**PA0941 Thioredoxin-like fold domain-containing protein, Pseudomonas aeruginosa**

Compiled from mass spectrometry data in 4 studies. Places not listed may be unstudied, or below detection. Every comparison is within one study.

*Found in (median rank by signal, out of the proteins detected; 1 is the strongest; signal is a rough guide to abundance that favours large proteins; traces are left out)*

cultured cells: no. 1700 of 3800 (4 studies, 1500 to 2700)

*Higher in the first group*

oxaborole-resistant mutant 5 vs wild type [Pseudomonas aeruginosa cultured in LB medium to early stationary phase]: 2× (n=4)
oxaborole-resistant mutant 7 vs wild type [Pseudomonas aeruginosa cultured in LB medium to early stationary phase]: 1.7× (n=4)
oxaborole-resistant mutant 11 vs wild type [Pseudomonas aeruginosa cultured in LB medium to early stationary phase]: 1.6× (n=4)